LOC100783362, RRM domain-containing protein, Glycine max

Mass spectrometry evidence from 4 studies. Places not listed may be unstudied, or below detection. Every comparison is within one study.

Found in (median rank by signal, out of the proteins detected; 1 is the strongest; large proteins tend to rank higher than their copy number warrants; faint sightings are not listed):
  radicle	no. 1300 of 3100 (1 study)
  alternative protein food	no. 2500 of 4300 (1 study)
  leaf	no. 3100 of 4500 (2 studies, 1300 to 5000)